Title: T-complex protein 1 subunit epsilon (LOC100817323) in Glycine max [I1LNE6]

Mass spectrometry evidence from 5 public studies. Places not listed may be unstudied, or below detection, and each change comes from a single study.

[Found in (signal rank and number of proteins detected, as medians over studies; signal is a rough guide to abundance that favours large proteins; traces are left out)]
- radicle	#170 of 3100 (1 study)
- root	#270 of 5500 (1 study)
- miso (microbial community with Glycine max)	#250 of 1200 (1 study)
- alternative protein food	#520 of 4300 (1 study)
- seed	#580 of 3500 (1 study)
- tempeh (microbial community with Glycine max)	#440 of 1100 (1 study)